== Xenopus laevis BRISC and BRCA1-A complex member 1 (babam1) [Q6DJG6] ==

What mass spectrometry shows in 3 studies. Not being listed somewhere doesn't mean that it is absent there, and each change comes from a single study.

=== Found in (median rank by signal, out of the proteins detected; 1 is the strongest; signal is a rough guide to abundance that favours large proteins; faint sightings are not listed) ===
  oocytes	#2100 of 5100 (1 study)

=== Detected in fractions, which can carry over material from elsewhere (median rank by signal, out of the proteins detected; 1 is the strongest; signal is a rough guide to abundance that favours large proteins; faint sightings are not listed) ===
  egg extract, chromatin	#310 of 1100 (1 study)

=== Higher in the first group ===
  Polk depletion vs mock depletion, on UV-C treated sperm chromatin, in chromatin-bound proteins from sperm chromatin incubated in Xenopus laevis egg extract: 3.2-fold (n=4)